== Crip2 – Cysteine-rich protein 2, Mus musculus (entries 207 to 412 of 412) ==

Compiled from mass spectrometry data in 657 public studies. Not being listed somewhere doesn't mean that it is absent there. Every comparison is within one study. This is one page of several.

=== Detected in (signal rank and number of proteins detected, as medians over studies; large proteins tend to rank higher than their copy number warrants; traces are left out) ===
femur  no. 1800 of 3700 (2 studies, 620 to 3000)
head  no. 2300 of 5800 (1 study)
dentate gyrus granule cell layer  no. 1900 of 3700 (1 study)
forebrain excitatory neurons  no. 2100 of 4700 (1 study)
testis  no. 2400 of 5900 (7 studies, 1500 to 3200)
embryo  no. 2300 of 5400 (2 studies, 1700 to 2900)
diaphragm  no. 2500 of 6100 (1 study)
small cell lung cancer cells  no. 2400 of 5700 (1 study)
cultured microglia  no. 2700 of 7000 (1 study)
muscle  no. 2000 of 3500 (1 study)
cortical GFP-negative cells  no. 2100 of 3900 (2 studies, 1400 to 2800)
pancreatic cancer cells  no. 2800 of 7100 (1 study)
cortical cultures (Mus musculus with Human alphaherpesvirus 1)  no. 2200 of 4100 (1 study)
somites  no. 3000 of 7500 (1 study)
retinal progenitor cells  no. 2500 of 4700 (1 study)
pelvis  no. 2800 of 6100 (1 study)
spermatogonia  no. 3100 of 7300 (1 study)
gastruloids  no. 2600 of 5000 (1 study)
hippocampal graft (Homo sapiens with Mus musculus)  no. 3300 of 7600 (1 study)
pluripotent stem cells  no. 3200 of 7000 (1 study)
forearm bone  no. 3100 of 6400 (1 study)
posterior presomitic mesoderm  no. 3300 of 7400 (1 study)
CD8+ T cells  no. 3400 of 7700 (5 studies, 2200 to 4900)
mini-oocytes  no. 3100 of 6000 (1 study)
anterior presomitic mesoderm  no. 3600 of 7500 (1 study)
B16-F10 cells  no. 3700 of 7400 (1 study)
alveolar macrophages  no. 2700 of 4000 (1 study)
midbrain  no. 3200 of 5100 (1 study)
gastric epithelial cells  no. 3000 of 4400 (1 study)
mammary xenograft tumor (Homo sapiens with Mus musculus)  no. 4300 of 8100 (1 study)
T cells  no. 4200 of 7400 (1 study)
CD4+ T cells  no. 3900 of 6000 (2 studies, 3400 to 4300)
intestinal epithelial cells  no. 4700 of 7300 (1 study)
lymph node T cells  no. 4900 of 7000 (1 study)
bone marrow-derived macrophages  no. 5200 of 7800 (1 study)

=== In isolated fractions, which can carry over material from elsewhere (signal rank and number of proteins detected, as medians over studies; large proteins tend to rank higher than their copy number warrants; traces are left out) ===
lung, nuclear extract  no. 84 of 7400 (1 study)
cortical neuron neurites, neurites  no. 90 of 4500 (1 study)
C2C12 cells, cytoplasm  no. 140 of 6900 (1 study)
cortical neuron soma, soma  no. 130 of 5800 (1 study)
lung, soluble fraction  no. 96 of 1900 (1 study)
blood plasma, extracellular vesicles  no. 100 of 1500 (1 study)
lung, insoluble fraction  no. 130 of 2000 (1 study)
brain microvessels, microvascular fragments  no. 290 of 9100 (1 study)
astrocytes, culture medium  no. 340 of 3400 (1 study)
heart, membranes  no. 420 of 3800 (2 studies, 300 to 540)
frontal cortex, synaptosomes  no. 390 of 3000 (1 study)
mesothelial cells, cytosol  no. 480 of 4200 (1 study)
kidney, nuclear extract  no. 630 of 7200 (1 study)
brain endothelial cells, culture medium  no. 340 of 2000 (1 study)
mesothelial cells, membranes  no. 600 of 6000 (1 study)
cerebral cortex, synaptoneurosomes  no. 370 of 2300 (1 study)
heart left ventricle, soluble fraction  no. 620 of 5500 (1 study)
cancer-associated fibroblasts, culture medium  no. 490 of 3400 (1 study)
C2C12 myotubes, culture medium  no. 290 of 1200 (1 study)
Engelbreth-Holm-Swarm sarcoma, extracellular matrix  no. 350 of 1600 (1 study)
iKras PDAC cells, OOPS organic phase  no. 440 of 2600 (1 study)
striatum, synaptosomes  no. 830 of 7800 (1 study)
liver, nuclear extract  no. 760 of 6500 (1 study)
heart, mitochondria  no. 440 of 1700 (3 studies, 140 to 700)
brain, synaptosomes  no. 460 of 1800 (1 study)
hippocampus, synaptic membranes  no. 590 of 2900 (1 study)
hippocampus, soluble fraction  no. 420 of 1500 (1 study)
iKras PDAC cells, RNA-bound proteins (OOPS interface)  no. 580 of 2600 (1 study)
brain, mitochondria  no. 560 of 2400 (1 study)
dermal microvascular endothelial cells, extracellular vesicles  no. 670 of 3300 (1 study)
lung, extracellular vesicles  no. 600 of 2600 (1 study)
lung, integral membranes  no. 560 of 2200 (1 study)
cortical cultures, culture medium (Mus musculus with Human alphaherpesvirus 1)  no. 620 of 2600 (1 study)
prefrontal cortex, synaptic membranes  no. 700 of 3100 (1 study)
striatum, synaptic membranes  no. 700 of 3000 (1 study)
C2C12 cells, nucleus  no. 1000 of 5800 (1 study)
synaptosomes  no. 760 of 3000 (1 study)
tail tendon, soluble fraction  no. 710 of 2500 (1 study)
epiblast stem cells, chromatin  no. 900 of 4000 (1 study)
brain and spinal cord, myelin  no. 960 of 4400 (1 study)
RAW264.7 cells, phagosomes  no. 800 of 2800 (1 study)
brain endothelial cells, extracellular vesicles  no. 1100 of 4900 (1 study)
small intestinal epithelial cells, membranes  no. 1200 of 6400 (1 study)
gonadal white adipocytes, culture medium  no. 1300 of 6900 (1 study)
9091 pancreatic cancer cells, culture medium  no. 820 of 2700 (1 study)
small intestinal epithelial cells, cytosol  no. 1200 of 4900 (1 study)
inferior colliculus, synaptosome-enriched P2 fraction  no. 1200 of 4700 (1 study)
cerebral cortex, synaptosomes  no. 1600 of 8100 (1 study)
embryonic stem cells, nucleus  no. 1300 of 5400 (2 studies, 1200 to 1400)
hippocampus, synaptosomes  no. 1500 of 6600 (2 studies, 800 to 2100)
embryonic stem cells, chromatin  no. 1300 of 4900 (2 studies, 540 to 2000)
cerebral cortex, cytosol  no. 1700 of 8200 (1 study)
liver, cytoplasm  no. 1600 of 6600 (1 study)
hippocampus, cytosol  no. 2000 of 7800 (1 study)

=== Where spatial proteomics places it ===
actin-binding proteins  cortical neurons
cytoplasm  liver

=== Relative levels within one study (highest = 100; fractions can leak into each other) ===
left ventricle 100, right ventricle 78, right atrium 45, left atrium 44
glomerular endothelial cells 100, mesangial cells 59, podocytes 13
heart 100, lung 99, skeletal muscle 45, telencephalon 40, down to spleen 27
lung 100, spleen 27, thymus 13
microglia 100, cultured microglia 87, BV-2 cells 2
cerebral cortex 100, hippocampus 72, cerebellum 29
heart 100, lung 27, stomach 15, brain 14, down to large intestine 13
sciatic nerve 100, paw skin 59, dorsal root ganglion 38, dorsal spinal cord 24
fractions of neural stem cells: cytosol 100, whole 65, nucleus 14
frontal cortex 100, striatum 93, septum 69, olfactory bulb 68, down to cerebellum 23

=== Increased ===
trametinib plus nintedanib (7 days) vs untreated — secreted proteins in concentrated culture supernatant of mouse 9091 pancreatic cancer cells — 1.9× (n=3)
anti-IgM (40 h) vs naive — B cells purified from lymph nodes of adult C57BL/6 mice — 1.8× (n=3)
Compound 27 Elovl1 inhibitor (7 days) vs vehicle — membrane fraction of bone marrow cells from INR leukemic mice co-cultured with bone marrow endothelial cells — 1.6× (n=3)
carbon black (162 µg, day 1) vs vehicle control — bronchoalveolar lavage fluid of mice after intratracheal instillation — 9.6× (n=3)
high-fat diet vs normal chow diet — interscapular brown adipose tissue of mice — 1.8× (n=4)
CD3/CD28 activation for 48 h vs non-stimulated, empty vector — primary CD4+ T cells from mice transduced with an empty vector — 2.8× (n=4)
Dot1l knockout vs wild type — mouse CD8 T cells activated and expanded in culture for 8 days — 3× (n=4)
SGC-0946 vs DMSO — mouse CD8 T cells activated and expanded in culture for 8 days — 1.8× (n=4)
Usp30 knockout vs wild type, IL-2 maintained — in vitro activated cytotoxic T lymphocytes from mouse, maintained in IL-2 — 1.7× (n=4)
Usp30 knockout vs wild type, both restimulated with anti-CD3 for 4.5 h — in vitro activated cytotoxic T lymphocytes from mouse, maintained in IL-2 — 1.6× (n=4)
day 3 vs day 0 of reprogramming, wild-type — mouse embryonic fibroblasts and early iPSC colonies during reprogramming with Yamanaka factors — 1.8× (n=3)
24 h of epiblast-like cell induction vs untreated — mouse embryonic stem cells (E14TG2a) differentiated towards epiblast-like cells — 1.7× (n=4)
48 h of epiblast-like cell induction vs untreated — mouse embryonic stem cells (E14TG2a) differentiated towards epiblast-like cells — 3.2× (n=4)
72 h of epiblast-like cell induction vs untreated — mouse embryonic stem cells (E14TG2a) differentiated towards epiblast-like cells — 3.2× (n=4)
serum/LIF steady state vs 2iL ground state — mouse E14Tg2a embryonic stem cells — 2.9× (n=3)
epiblast-like stem cells (72 h) vs 2iL ground state — mouse E14Tg2a embryonic stem cells — 3.5× (n=3)
2iL to serum/LIF for 1 day vs 2iL — mouse E14Tg2a embryonic stem cells — 2.2× (n=3)
2iL to serum/LIF for 3 days vs 2iL — mouse E14Tg2a embryonic stem cells — 2.9× (n=3); this study has 3 more such comparisons
Klhl13 and Dusp9 heterozygous deletion vs XX wild type — female 1.8 XX mouse embryonic stem cells — 1.7× (n=6)
epiblast-like cells (48 h differentiation) vs naive embryonic stem cells, both wild type — epiblast-like cells differentiated for 48 h from mouse J1 embryonic stem cells vs naive mouse J1 embryonic stem cells cultured in 2i/LIF — 4× (n=3)
48 h vs 0 h — mouse embryonic stem cell-derived gastruloids — 2.1× (n=3)
72 h vs 0 h — mouse embryonic stem cell-derived gastruloids — 1.8× (n=3)
Lrrc58 siRNA A vs scramble siRNA — primary hepatocytes isolated from mouse liver, cultured — 1.3× (n=5)
high-fat diet-induced obesity vs chow-fed control — inguinal white adipose tissue of adult male C57BL/6J mice — 3.7× (n=5)
AML1-ETO-driven vs MLL-AF9-driven leukemia — leukemia stem cell-enriched GFP+Kit+ bone marrow cells from mice transplanted with LSK cells transduced with an oncogene — 3.5× (n=4)
Apc/Smad4 intestinal cancer cachexia vs wild-type littermates, females — liver of C57BL/6N-background mice — 1.4× (n=2)
Apc/Smad4 intestinal cancer cachexia vs wild-type littermates, males — liver of C57BL/6N-background mice — 1.4× (n=2)
SEKI melanoma xenograft cachexia vs tumour-free controls, males — liver of BALB/c nude mice — 1.3× (n=2)
NRF1 knockout vs control — liver of adult C57BL/6 mice — 2× (n=12)
advanced NASH (fibrotic) vs normal — liver of mice — 1.8× (n=8)
high-fat diet vs regular chow diet, 3 months — liver of Ldlr-deficient mice — 4.6× (n=6)
RNF185 shRNA knockdown vs empty pLKO vector control — mouse prostate cancer MPC3 cells — 2.7× (n=3)
postnatal day 10 vs day 5 — oocytes isolated from mouse ovaries — 1.7× (n=6)
postnatal day 15 vs day 10 — oocytes isolated from mouse ovaries — 2.4× (n=6)
postnatal day 21 vs day 15 — oocytes isolated from mouse ovaries — 2.2× (n=6)
beta-cell Vps41 knockout vs floxed control — pancreatic islets of female mice — 1.7× (n=3)
voluntary wheel running vs sedentary, female mice at ZT16 — quadriceps muscle of young mice — 1.5× (n=3)
Rho P23H/WT retinitis pigmentosa model vs wild type — retinas of adult C57BL/6J mice — 1.6× (n=8)
rd10 retinal degeneration vs wild type, both dark-reared — retina of dark-reared C57BL/6J mice at about postnatal day 37 — 1.7× (n=4)
rd10 retinal degeneration vs wild type — retinas of young adult C57BL/6J mice raised in the dark until P28 then in cyclic light — 1.8× (n=6)
round spermatids vs late diplotene spermatocytes — sorted male germ cells from mouse testis — 1.6× (n=3)
Mov10l1 conditional knockout vs littermate control — testes of adult mice — 1.5× (n=5)

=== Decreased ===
angiotensin II infusion vs saline — aorta segments of adult male Apoe-/- mice — 2× (n=48)
angiotensin II infusion vs saline — aorta segments of adult male Ldlr-/- mice — 2× (n=48)
high-fat diet vs regular chow diet, 6 months — aorta of Ldlr-deficient mice — 1.9× (n=4)
anti-CD40 + IL-4 (40 h) vs naive — B cells purified from lymph nodes of adult C57BL/6 mice — 2.1× (n=3)
GATA-2 -77 enhancer mutant vs wild type — FACS-sorted blood progenitor cells from mice — 2.3× (n=3)
methyl beta-cyclodextrin (6 h) vs vehicle — membrane fraction of bone marrow cells from INR leukemic mice cultured ex vivo — 1.9× (n=3)
LPS (48 h) vs unchallenged, mannose receptor knockout mice — bronchoalveolar lavage fluid of mice — 3×
Acly shRNA knockdown vs control — mouse C3H10T1/2 cells — 3.6× (n=3)
neonatal vs normal-hearing adult — cochleae of male BALB/c mice vs cochleae of adult male BALB/c mice — 2.3× (n=3)
DSS colitis day 10 vs healthy — decellularized extracellular matrix of colon from mice — 2.5× (n=5)
DSS colitis day 38 vs healthy — decellularized extracellular matrix of colon from mice — 2.2× (n=5)
CYLD-deficient vs wild-type, day 3 of reprogramming — mouse embryonic fibroblasts and early iPSC colonies during reprogramming with Yamanaka factors — 2.8× (n=3)
CYLD-deficient vs wild-type, day 4 of reprogramming — mouse embryonic fibroblasts and early iPSC colonies during reprogramming with Yamanaka factors — 3.4× (n=3)
Clpp knockout vs control, both with non-targeting siRNA — immortalized mouse embryonic fibroblasts — 1.6× (n=3)
Clpp knockout plus Lonp1 knockdown vs control — immortalized mouse embryonic fibroblasts — 1.6× (n=3)
2i + LIF medium vs serum + LIF medium — chromatin purified by SPACE from 46C mouse embryonic stem cells — 2.9× (n=2)
4 weeks high-fat diet then 4 weeks chow vs 8 weeks regular chow — epididymal visceral white adipose tissue of mice — 2× (n=5)
120 h vs 0 h — mouse embryonic stem cell-derived gastruloids — 1.5× (n=3)
96 h vs 0 h — mouse embryonic stem cell-derived gastruloids — 1.7× (n=3)
medium from Atg7 knockout adipocytes vs medium from wild type adipocytes, both on high-fat diet — medium conditioned for 24 h by gonadal white adipose tissue adipocytes from high-fat-diet-fed mice — 2.1× (n=4)
Bud23 knockout (Mck-Cre) vs Cre-negative littermate control — hearts of 26-day-old Bud23 fl/fl mice — 1.5× (n=3)
Ssbp1 knockout vs control — ultrapure mitochondria isolated from hearts of 17-week-old mice — 2.6× (n=5)
cardiac-specific Cox10 knockout vs wild type — heart of young mice — 1.8× (n=5)
Rbm20 R636Q knock-in vs wild type — NP-40 soluble fraction of left ventricles of 14-17 week old mice — 1.3× (n=6)
wild-type Citrobacter rodentium infection vs uninfected — intestinal epithelial cells isolated from the colon of mice — 1.6× (n=2)
bleomycin-induced fibrosis at day 28 vs healthy day 0 — lung tissue of mice — 1.7× (n=4)
bleomycin vs saline, in Vcan heterozygous mice — lung tissue of mice — 2× (n=3)
bleomycin (21 days) vs PBS, in wild type — lung of adult C57BL/6J mice — 1.4× (n=3)
osmotic stress (sucrose 450 mosm/L, 24 h) vs control medium, both mock transfected — mouse embryonic fibroblast (MEF) cells — 2× (n=5)
osmotic stress (sucrose 450 mosm/L, 24 h) vs control medium, both Bpgm knockdown — mouse embryonic fibroblast (MEF) cells — 1.8× (n=5)
4F mini-oocytes (day 21) vs in vivo fully grown oocytes — oocyte-like cells (mini-oocytes) induced in culture from mouse embryonic stem cells vs fully grown oocytes collected from ovaries of mice — 12× (n=3)
8F mini-oocytes (day 21) vs in vivo fully grown oocytes — oocyte-like cells (mini-oocytes) induced in culture from mouse embryonic stem cells vs fully grown oocytes collected from ovaries of mice — 5.2× (n=3)
CpG vs mock — MutuDC dendritic cell line from mouse — 1.6× (n=3)
24 h 2D culture of primary hepatocytes vs whole liver — primary hepatocytes isolated from liver of adult male C57BL/6NTac mice and 2D-cultured vs liver of adult male C57BL/6NTac mice — 2.1× (n=8)
Pkp2 conditional knockout vs control — right ventricle of mice — 1.6× (n=5)
zygotene vs leptotene spermatocytes — sorted male germ cells from mouse testis — 1.9× (n=3)
R6/2 vs non-carrier, both with astrocyte-targeted ZFP — striatum of mice — 2.1× (n=3)

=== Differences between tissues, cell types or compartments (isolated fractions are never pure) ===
brain capillary fraction vs whole brain lysate — Mus musculus — 4.1× lower (n=4)
isolated brain endothelial cells vs full brain tissue — Mus musculus — 4.7× higher (n=4)
cerebellum vs hippocampus, males — Mus musculus synaptic membranes — 2.9× lower (n=4)
cerebellum vs frontal cortex — Mus musculus — 4.1× lower (n=8)
dorsal spinal cord vs dorsal root ganglia — Mus musculus — 1.6× lower (n=6)
heart vs skeletal muscle — Mus musculus — 2.2× higher (n=4)
hippocampus vs cerebral cortex — Mus musculus — 1.9× lower (n=16)
kidney vs brain — Mus musculus — 1.5× lower (n=2)
left atrium vs left ventricle — heart tissue of mice — 2.3× lower (n=3)
liver vs brain — Mus musculus — 1.4× lower (n=2)
lung vs kidney — Mus musculus — quantified only in lung (n=3)
lung vs liver, ZT7 — Mus musculus nuclear extract — 7.6× higher (n=3)
lung vs liver, ZT10 — Mus musculus nuclear extract — 6.9× higher (n=3)
mesangial cells vs endothelial cells — Mus musculus — 1.6× lower (n=5)
nucleus vs whole cell input — mouse neural stem cells — 4.7× lower (n=4)
nucleus vs cytosol — mouse neural stem cells — 7× lower (n=4)
podocytes vs endothelial cells — Mus musculus — 6.3× lower (n=5)
right atrium vs right ventricle — heart tissue of mice — 1.8× lower (n=3)
epithelial cell-enriched fraction vs whole jejunum tissue — Mus musculus — 7.6× lower (n=9)
thymus vs spleen — Mus musculus — 2.4× lower (n=3)

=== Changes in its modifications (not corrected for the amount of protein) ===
S104 phosphorylation (Q9DCT8): pilocarpine-induced status epilepticus vs mock treatment, both 4 h after, diazepam given to both — hippocampus of adult male C57BL/6N mice — 1.4× higher (n=4)
S115 phosphorylation (Q9DCT8): etoposide (0.5 µM, 4 h) vs untreated — mouse embryonic stem cells grown in SILAC medium — 2.5× higher (n=2)
S115 phosphorylation (Q9DCT8): high KCl (56 mM, 5 min) vs low KCl (5.6 mM, 5 min) — cultured hippocampal neurons from mouse embryos (DIV21) — 1.4× higher (n=4)
S19 phosphorylation (Q9DCT8): high KCl (56 mM, 5 min) vs low KCl (5.6 mM, 5 min) — cultured hippocampal neurons from mouse embryos (DIV21) — 3.4× higher (n=4)
Y13 phosphotyrosine (Q9DCT8): Fgfr2 lacking exon 18 vs full-length Fgfr2 — mouse NMuMG mammary epithelial cells stably expressing the indicated construct — 2.5× higher (n=3)
Y75 phosphotyrosine (Q9DCT8): Fgfr2 lacking exon 18 vs full-length Fgfr2 — mouse NMuMG mammary epithelial cells stably expressing the indicated construct — 2.9× higher (n=3)